## Mus musculus Abhd13 (Protein ABHD13)

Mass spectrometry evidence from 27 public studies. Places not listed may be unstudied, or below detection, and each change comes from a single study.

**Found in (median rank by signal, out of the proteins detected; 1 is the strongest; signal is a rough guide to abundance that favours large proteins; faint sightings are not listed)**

intestinal epithelial cells	#1500 of 7300 (1 study)
late 1-cell embryo	#1900 of 5200 (2 studies, 1300 to 2600)
primary neurons	#2600 of 9200 (1 study)
late 2-cell embryo	#2000 of 5200 (2 studies, 1800 to 2300)
MII oocytes	#2200 of 5200 (2 studies, 1600 to 2800)
spinal cord macrophages	#3200 of 8400 (1 study)
microglia	#3400 of 7400 (1 study)
forebrain excitatory neurons	#2800 of 4700 (1 study)
sperm	#2900 of 4600 (2 studies, 2800 to 3100)
colon	#4500 of 9400 (2 studies, 4300 to 4800)
IMG microglial cells	#4300 of 8100 (1 study)
MIN6 cells	#4500 of 8300 (1 study)
liver	#4600 of 8300 (2 studies, 3700 to 5500)
large intestine	#4400 of 7300 (1 study)
glomeruli	#5200 of 9700 (1 study)
jejunum	#4800 of 7600 (2 studies, 2900 to 6700)
pancreatic islets	#5200 of 8500 (2 studies, 4700 to 5800)
kidney	#4700 of 6800 (1 study)
CD8+ T cells	#5200 of 7700 (1 study)
podocytes	#5200 of 7400 (1 study)
colon epithelial cells	#5300 of 7700 (1 study)

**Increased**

CD19+ B cells sorted from lymph nodes of adult C57BL/6 mice | LPS and IL-4 (24 h) vs naive | 2.4-fold (n=3)
B cells purified from lymph nodes of adult C57BL/6 mice | anti-IgM (40 h) vs naive | 1.9-fold (n=3)
primary CD4+ T cells from mice transduced with an empty vector | CD3/CD28 activation for 24 h vs non-stimulated, empty vector | 2.1-fold (n=4)
primary CD4+ T cells from mice transduced with an empty vector | CD3/CD28 activation for 48 h vs non-stimulated, empty vector | 2.7-fold (n=4)

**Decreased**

primary B cells from mouse lymph nodes | activated vs naive | quantified only in Naive (n=3)
brain of C57BL/6J mice | 4 weeks vs 1 week of age | 1.7-fold (n=9)
liver of mice | high-fat diet vs normal chow diet | 1.7-fold (n=8)

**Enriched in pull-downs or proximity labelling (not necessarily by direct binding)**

biotin-phenol proximity-labeled streptavidin pull-downs from AAV-infected primary mouse cortical neurons | APEX2-CDK3 proximity labeling vs control AAV | 3.6-fold (n=3)
biotinylated proteins captured from hippocampal CA1 of mice | PSD95-TurboID in stratum oriens vs control TurboID | 2.3-fold (n=4)